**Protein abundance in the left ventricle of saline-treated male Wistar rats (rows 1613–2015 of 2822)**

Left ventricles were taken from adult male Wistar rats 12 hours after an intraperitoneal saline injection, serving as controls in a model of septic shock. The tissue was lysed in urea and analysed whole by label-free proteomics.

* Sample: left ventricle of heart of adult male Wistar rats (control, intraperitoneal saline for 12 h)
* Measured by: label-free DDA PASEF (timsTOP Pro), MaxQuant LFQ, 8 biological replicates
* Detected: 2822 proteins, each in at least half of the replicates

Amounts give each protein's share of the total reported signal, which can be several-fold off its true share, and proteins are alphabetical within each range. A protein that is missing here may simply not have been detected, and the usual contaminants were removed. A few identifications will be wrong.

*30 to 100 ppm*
gene	protein
A0A0G2JSQ4	
Aars1	Alanine--tRNA ligase, cytoplasmic
Abca8a	ATP-binding cassette, subfamily A (ABC1), member 8a
Abce1	ATP binding cassette subfamily E member 1
Abcf1	ATP-binding cassette sub-family F member 1
Acp6	Acid phosphatase 6, lysophosphatidic
Aip	AH receptor-interacting protein
Akap2	A-kinase anchor protein 2
Aldh3a2	Aldehyde dehydrogenase family 3 member A2
Alkbh3	Alpha-ketoglutarate-dependent dioxygenase alkB homolog 3
Anp32e	Acidic leucine-rich nuclear phosphoprotein 32 family member E
Anxa7	Annexin
Apex1	DNA repair nuclease/redox regulator APEX1
Api5	Apoptosis inhibitor 5
Apip	Methylthioribulose-1-phosphate dehydratase
Apoa4	Apolipoprotein A-IV
Apoc3	Apolipoprotein C-III
Arcn1	Coatomer subunit delta
Arf4	ADP-ribosylation factor 4
Arl1	ADP-ribosylation factor-like protein 1
Arl3	ADP-ribosylation factor-like protein 3
Arl8b	ADP-ribosylation factor-like protein 8B
Armc10	Armadillo repeat-containing protein 10
Aspn	
Atp6v1b2	V-type proton ATPase subunit B, brain isoform
Atpaf1	ATP synthase mitochondrial F1 complex assembly factor 1
Atpaf2	ATP synthase mitochondrial F1 complex assembly factor 2
Bag2	
Bag5	BAG family molecular chaperone regulator 5
Bola1	BolA-like protein 1
Ca14	carbonic anhydrase
Cab39	Calcium binding protein 39
Capn1	Calpain-1 catalytic subunit
Cd47	Leukocyte surface antigen CD47
Cd48	CD48 antigen
Cd93	Complement component C1q receptor
Chchd6	MICOS complex subunit Mic25
Chmp4b	Charged multivesicular body protein 4B
Chordc1	Cysteine and histidine-rich domain-containing protein 1
Clpb	Mitochondrial disaggregase
Coa7	Cytochrome c oxidase assembly factor 7
Col4a2	Collagen type IV alpha 2 chain
Comt	Catechol O-methyltransferase
Cope	Coatomer subunit epsilon
Cops2	COP9 signalosome complex subunit 2
Coro1c	Coronin
Cox14	Cytochrome c oxidase assembly protein COX14
Cpox	Oxygen-dependent coproporphyrinogen-III oxidase, mitochondrial
Ctnna3	
Cul5	Cullin-5
Cygb	Cytoglobin
Dcxr	L-xylulose reductase
Ddc	Aromatic-L-amino-acid decarboxylase
Ddx17	RNA helicase
Dhx15	RNA helicase
Dhx9	RNA helicase
Dnajc11	
Dnajc19	
Dsc2	Desmocollin 2
Dst	Dystonin
Dync1li2	Cytoplasmic dynein 1 light intermediate chain 2
Eif2s2	
Eif3i	Eukaryotic translation initiation factor 3 subunit I
Eif4a3	Eukaryotic initiation factor 4A-III
Eif5	Eukaryotic translation initiation factor 5
Eml1	Echinoderm microtubule-associated protein-like 1
Eml2	Echinoderm microtubule-associated protein-like 2
Epb41	Protein 4.1
Erp29	Endoplasmic reticulum resident protein 29
Etf1	Eukaryotic peptide chain release factor subunit 1
Farsb	Phenylalanine--tRNA ligase beta subunit
Fdxr	NADPH:adrenodoxin oxidoreductase, mitochondrial
Fhl3	Four and a half LIM domains 3
Fkbp5	
Gart	Trifunctional purine biosynthetic protein adenosine-3
Gatc	Glutamyl-tRNA(Gln) amidotransferase subunit C, mitochondrial
Gmfb	Glia maturation factor beta
Gnao1	Guanine nucleotide-binding protein G(o) subunit alpha
Gpd2	Glycerol-3-phosphate dehydrogenase, mitochondrial
Gps1	COP9 signalosome complex subunit 1
Grb14	Growth factor receptor-bound protein 14
Grsf1	G-rich sequence factor 1
Gspt1	G1 to S phase transition 1
Gstm5	Glutathione S-transferase Mu 5
Gtpbp1	GTP-binding protein 1
Hars2	histidine--tRNA ligase
Hip1r	Huntingtin interacting protein 1 related
Hmbs	Porphobilinogen deaminase
Hmox2	Heme oxygenase 2
Hp1bp3	Heterochromatin protein 1-binding protein 3
Hpcal1	Hippocalcin-like protein 1
Hspa12b	Heat shock protein family A (Hsp70) member 12B
Hyou1	Hypoxia up-regulated protein 1
Icam2	Intercellular adhesion molecule 2
Ide	Insulin-degrading enzyme
Ighm	Immunoglobulin heavy constant epsilon
Impa2	Inositol monophosphatase 2
Inpp5a	Inositol polyphosphate-5-phosphatase A
Iqgap1	
Itga5	Integrin subunit alpha 5
Itih1	Inter-alpha-trypsin inhibitor heavy chain H1
Khsrp	Far upstream element-binding protein 2
Kpna1	Importin subunit alpha-5
Kyat1	Kynurenine--oxoglutarate transaminase 1
Lamtor1	Ragulator complex protein LAMTOR1
Lamtor5	Ragulator complex protein LAMTOR5
Lasp1	LIM and SH3 domain protein 1
Lcp1	Lymphocyte cytosolic protein 1
Lias	Lipoyl synthase, mitochondrial
Lsm12	LSM12 homolog
Luc7l2	RNA-binding protein Luc7-like
Lzic	Protein LZIC
Maip1	m-AAA protease-interacting protein 1, mitochondrial
Map1lc3b	Microtubule-associated protein 1 light chain 3 beta
Mapk12	Mitogen-activated protein kinase 12
Mapk14	Mitogen-activated protein kinase 14
Mbnl2	Muscleblind-like protein 2
Mcam	Cell surface glycoprotein MUC18
Me1	NADP-dependent malic enzyme
Memo1	Protein MEMO1
Metap1	Methionine aminopeptidase 1
Mfge8	Lactadherin
Mmaa	Metabolism of cobalamin associated A
Mob4	MOB-like protein phocein
Mpv17	Mitochondrial inner membrane protein Mpv17
Mrpl10	Large ribosomal subunit protein uL10m
Mrpl11	Large ribosomal subunit protein uL11m
Mrpl19	Large ribosomal subunit protein bL19m
Mrpl21	Large ribosomal subunit protein bL21m
Mrpl23	Large ribosomal subunit protein uL23m
Mrpl45	Large ribosomal subunit protein mL45
Mrpl47	
Mrpl49	Large ribosomal subunit protein mL49
Mrpl50	
Mrpl53	Large ribosomal subunit protein mL53
Mrps10	Small ribosomal subunit protein uS10m
Mrps18b	Small ribosomal subunit protein mS40
Mrps23	Small ribosomal subunit protein mS23
Mrps26	Small ribosomal subunit protein mS26
Mrps30	Mitochondrial ribosomal protein S30
Msrb3	Peptide-methionine (R)-S-oxide reductase
Mtres1	Mitochondrial transcription rescue factor 1
Myl9	Myosin regulatory light polypeptide 9
Myo18a	Unconventional myosin-XVIIIa
Nadk2	NAD kinase 2, mitochondrial
Nae1	NEDD8-activating enzyme E1 regulatory subunit
Nars1	Asparagine--tRNA ligase, cytoplasmic
Nars2	asparagine--tRNA ligase
Ndufaf1	Complex I intermediate-associated protein 30, mitochondrial
Nedd8	Ubiquitin-like protein NEDD8
Nlrx1	NLR family member X1
Nme3	Nucleoside diphosphate kinase
Nmt1	Glycylpeptide N-tetradecanoyltransferase 1
Osbpl1a	Oxysterol-binding protein-related protein 1
Oxr1	Oxidation resistance protein 1
Oxsr1	Serine/threonine-protein kinase OSR1
Pabpc1	Polyadenylate-binding protein 1
Paip1	Poly(A) binding protein interacting protein 1
Pak2	Serine/threonine-protein kinase PAK 2
Pank4	4'-phosphopantetheine phosphatase
Parl	Presenilin-associated rhomboid-like protein, mitochondrial
Pcbd2	Thioredoxin domain containing 15
Pdia4	Protein disulfide-isomerase A4
Pepd	Xaa-Pro dipeptidase
Pfdn2	Prefoldin subunit 2
Pfdn5	Prefoldin subunit 5
Pin1	Peptidyl-prolyl cis-trans isomerase
Plin3	Perilipin
Pm20d2	Xaa-Arg dipeptidase
Pnkd	
Podxl	Podocalyxin
Postn	Periostin
Ppp1ca	Serine/threonine-protein phosphatase PP1-alpha catalytic subunit
Ppp2r5c	
Ppp6c	Serine/threonine-protein phosphatase 6 catalytic subunit
Pptc7	Protein phosphatase
Prkab1	5'-AMP-activated protein kinase subunit beta-1
Prkcsh	Glucosidase 2 subunit beta
Prpf19	Pre-mRNA-processing factor 19
Prtfdc1	
Psmd9	26S proteasome non-ATPase regulatory subunit 9
Ptpmt1	Phosphatidylglycerophosphatase and protein-tyrosine phosphatase 1
Purb	Transcriptional regulator protein Pur-beta
Pxdn	Peroxidasin
Qki	KH domain-containing RNA-binding protein QKI
Qrsl1	Glutamyl-tRNA(Gln) amidotransferase subunit A, mitochondrial
Rab22a	RAB22A, member RAS oncogene family
Rab35	Ras-related protein Rab-35
Rab5a	Ras-related protein Rab-5A
Rab5c	small monomeric GTPase
Rad23b	UV excision repair protein RAD23 homolog B
Rbp4	Retinol-binding protein 4
Rbx1	E3 ubiquitin-protein ligase RBX1
Rcn1	Reticulocalbin-1
Rhog	Rho-related GTP-binding protein RhoG
Rpl21	Large ribosomal subunit protein eL21
Rpl24	Large ribosomal subunit protein eL24
Rps13	Small ribosomal subunit protein uS15
Rps14	Small ribosomal subunit protein uS11
Rps26	Small ribosomal subunit protein eS26
Rras	Ras-related protein R-Ras
Rrbp1	Ribosome-binding protein 1
Rtca	RNA 3'-terminal phosphate cyclase
Ruvbl1	RuvB-like 1
Ruvbl2	RuvB-like helicase
Sacm1l	Phosphatidylinositol-3-phosphatase SAC1
Sarnp	SAP domain-containing ribonucleoprotein
Sars2	Serine--tRNA ligase, mitochondrial
Sbds	Ribosome maturation protein SBDS
Scamp1	Secretory carrier-associated membrane protein 1
Scamp3	Secretory carrier-associated membrane protein
Scarb2	Lysosome membrane protein 2
Scpep1	Retinoid-inducible serine carboxypeptidase
Sec61b	
Serpina4	Serpin family A member 4
Serping1	Plasma protease C1 inhibitor
Sf3b3	Splicing factor 3B subunit 3
Sirt2	NAD-dependent protein deacetylase sirtuin-2
Slc25a22	Mitochondrial glutamate carrier 1
Snrnp70	
Spg7	Mitochondrial inner membrane m-AAA protease component paraplegin
Ssb	Lupus La protein homolog
Stk39	STE20/SPS1-related proline-alanine-rich protein kinase
Strn3	Striatin-3
Stx12	Syntaxin-12
Stx7	Syntaxin-7
Svil	Supervillin
Sync	Syncoilin, intermediate filament protein
Synj2bp	Synaptojanin-2-binding protein
Synm	Synemin
Tbcb	Tubulin-folding cofactor B
Thrap3	Thyroid hormone receptor-associated protein 3
Tiprl	TIP41-like protein
Tjp1	Tight junction protein ZO-1
Tm9sf2	Transmembrane 9 superfamily member 2
Tmed9	Transmembrane emp24 domain-containing protein 9
Tmod4	Tropomodulin 4
Tpd52	Tumor protein D52
Tpd52l2	Tumor protein D54
Tpmt	Thiopurine S-methyltransferase
Tra2b	Transformer-2 protein homolog beta
Trappc3	Trafficking protein particle complex subunit 3
Trim28	Transcription intermediary factor 1-beta
Trmt10c	tRNA methyltransferase 10 homolog C
Trnt1	CCA tRNA nucleotidyltransferase 1, mitochondrial
Tsn	Translin
Uap1l1	UDP-N-acetylhexosamine pyrophosphorylase-like protein 1
Uba3	NEDD8-activating enzyme E1 catalytic subunit
Uba5	Ubiquitin-like modifier-activating enzyme 5
Ubac1	Ubiquitin-associated domain-containing protein 1
Ube2i	SUMO-conjugating enzyme UBC9
Ubqln1	Ubiquilin-1
Uqcc1	Ubiquinol-cytochrome c reductase complex assembly factor 1
Urod	Uroporphyrinogen decarboxylase
Uso1	General vesicular transport factor p115
Usp9x	Ubiquitin carboxyl-terminal hydrolase
Vps4b	vesicle-fusing ATPase
Wbp2	WW domain-binding protein 2
Xpo1	Exportin-1
Yars1	Tyrosine--tRNA ligase, cytoplasmic

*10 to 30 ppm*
symbol	description
Abhd16a	Phosphatidylserine lipase ABHD16A
Acot11	Acyl-coenzyme A thioesterase 11
Acox1	Peroxisomal acyl-coenzyme A oxidase 1
Acss2	Propionate--CoA ligase
Aldh16a1	Aldehyde dehydrogenase family 16 member A1
Alox15	Polyunsaturated fatty acid lipoxygenase ALOX15
Bag6	Large proline-rich protein BAG6
Bcap29	B-cell receptor-associated protein
Ca4	Carbonic anhydrase 4
Cacna2d1	Voltage-dependent calcium channel subunit alpha-2/delta-1
Camk2g	Calcium/calmodulin-dependent protein kinase type II subunit gamma
Cbx1	Chromobox 1
Ccar2	Cell cycle and apoptosis regulator 2
Cd1d	Antigen-presenting glycoprotein CD1d
Cdnf	Cerebral dopamine neurotrophic factor
Ckap5	Cytoskeleton-associated protein 5
Col18a1	Collagen type XVIII alpha 1 chain
Coro1b	Coronin-1B
Crkl	Crk-like protein
Cul3	Cullin-3
Cyfip1	Cytoplasmic FMR1-interacting protein
Dhrs7	Dehydrogenase/reductase 7
Dip2c	Disco-interacting protein 2 homolog C
Dlg1	Disks large homolog 1
Eea1	Early endosome antigen 1
Eftud2	116 kDa U5 small nuclear ribonucleoprotein component
Eif3g	Eukaryotic translation initiation factor 3 subunit G
Eif3h	Eukaryotic translation initiation factor 3 subunit H
Eif4g2	
Eif6	Eukaryotic translation initiation factor 6
Epn1	Epsin-1
Fadd	FAS-associated death domain protein
Fam185a	
Fam98a	Protein FAM98A
Fsd2	Fibronectin type III and SPRY domain containing 2
G3bp2	Ras GTPase-activating protein-binding protein 2
Galk1	Galactokinase
Gclm	Glutamate--cysteine ligase regulatory subunit
Gfus	GDP-L-fucose synthase
Gk	Glycerol kinase
Gna11	Guanine nucleotide-binding protein subunit alpha-11
Gnl1	Guanine nucleotide-binding protein-like 1
Grb2	Growth factor receptor-bound protein 2
Gsr	Glutathione reductase
Hddc2	5'-deoxynucleotidase HDDC2
Hebp1	Heme-binding protein 1
Hikeshi	Protein Hikeshi
Hnrnpr	Heterogeneous nuclear ribonucleoprotein Q
Hras	GTPase HRas
Hypk	
Iars1	Isoleucine--tRNA ligase, cytoplasmic
Klc1	Kinesin light chain 1
Klc4	Kinesin light chain 4
Kpna3	Importin subunit alpha
Lars2	leucine--tRNA ligase
Ltbp4	Latent-transforming growth factor beta-binding protein 4
Lxn	Latexin
M6pr	Cation-dependent mannose-6-phosphate receptor
Map2k1	Dual specificity mitogen-activated protein kinase kinase 1
Map2k3	mitogen-activated protein kinase kinase
Mapk3	Mitogen-activated protein kinase 3
Mapkapk2	
Mat2b	Methionine adenosyltransferase 2 subunit beta
Mcpt1	Mast cell protease 1
Mipep	Mitochondrial intermediate peptidase
Mrpl24	Large ribosomal subunit protein uL24m
Mrpl38	Large ribosomal subunit protein mL38
Mrpl39	Large ribosomal subunit protein mL39
Mrps2	Mitochondrial ribosomal protein S2
Mrps34	SplA/ryanodine receptor domain and SOCS box containing 3
Mrps35	Mitochondrial ribosomal protein S35
Mrps5	Small ribosomal subunit protein uS5m
Mrrf	Ribosome-recycling factor, mitochondrial
Mtch1	Mitochondrial carrier homolog 1
Mtdh	Protein LYRIC
Mybbp1a	Myb-binding protein 1A
Myh10	Myosin-10
Myh11	Myosin-11
Naa15	N(alpha)-acetyltransferase 15, NatA auxiliary subunit
Naga	Alpha-N-acetylgalactosaminidase
Nek7	Serine/threonine-protein kinase Nek7
Nhlrc2	NHL repeat-containing protein 2
Nit1	Deaminated glutathione amidase
Nrap	Nebulin-related anchoring protein
Nt5c1a	5'-nucleotidase, cytosolic IA
Nudt13	NAD(P)H pyrophosphatase NUDT13, mitochondrial
Nudt9	ADP-ribose pyrophosphatase, mitochondrial
Oplah	5-oxoprolinase
Osgep	tRNA N6-adenosine threonylcarbamoyltransferase
Pfdn4	Prefoldin subunit 4
Ppm1f	Protein phosphatase 1F
Ppp1r3d	Protein phosphatase 1 regulatory subunit
Ppp2r5d	Serine/threonine-protein phosphatase 2A 56 kDa regulatory subunit
Ppp2r5e	Serine/threonine-protein phosphatase 2A 56 kDa regulatory subunit
Prkacb	cAMP-dependent protein kinase catalytic subunit beta
Prmt5	Protein arginine N-methyltransferase 5
Prnp	Major prion protein
Prune1	Exopolyphosphatase PRUNE1
Prxl2b	Prostamide/prostaglandin F synthase
Psmb10	Proteasome subunit beta type-10
Pycard	PYD and CARD domain containing
Qng1	Queuosine 5'-phosphate N-glycosylase/hydrolase
Rab11fip5	Rab11 family-interacting protein 5
Rab4a	Ras-related protein Rab-4A
Rabggta	Geranylgeranyl transferase type-2 subunit alpha
Rad23a	UV excision repair protein RAD23
Rbm39	RNA-binding protein 39
Rcn3	Reticulocalbin-3
Rpl35	Large ribosomal subunit protein uL29
Rps24	Small ribosomal subunit protein eS24
Sec24c	SEC24 homolog C, COPII coat complex component
Septin8	Septin-8
Septin9	Septin 9
Smap1	Small ArfGAP 1
Smim12	Small integral membrane protein 12
Smtn	Smoothelin
Snf8	Vacuolar-sorting protein SNF8
Snrpc	U1 small nuclear ribonucleoprotein C
Snrpd3	Small nuclear ribonucleoprotein Sm D3
Ssr1	Translocon-associated protein subunit alpha
Stmn1	Stathmin
Stub1	E3 ubiquitin-protein ligase CHIP
Stxbp3	Syntaxin binding protein 3
Sugt1	Protein SGT1 homolog
Sumo1	Small ubiquitin-related modifier 1
Susd2	Sushi domain containing 2
Tars2	Threonine--tRNA ligase, mitochondrial
Tfg	RCG52996, isoform CRA_a
Tgfbi	Transforming growth factor-beta-induced protein ig-h3
Thop1	Thimet oligopeptidase
Timm17b	Translocase of inner mitochondrial membrane 17b
Tmem186	Transmembrane protein 186
Tmem242	Transmembrane protein 242
Tmlhe	Trimethyllysine dioxygenase, mitochondrial
Tmx1	Thioredoxin-related transmembrane protein 1
Tsg101	Tumor susceptibility gene 101 protein
Twf1	Twinfilin-1
Ube2r2	E2 ubiquitin-conjugating enzyme
Ubqln2	Ubiquilin 2
Usp15	Ubiquitin carboxyl-terminal hydrolase 15
Vps26b	VPS26 retromer complex component B
Vps4a	Vacuolar protein sorting-associated protein 4A
Ybx3	Y-box-binding protein 3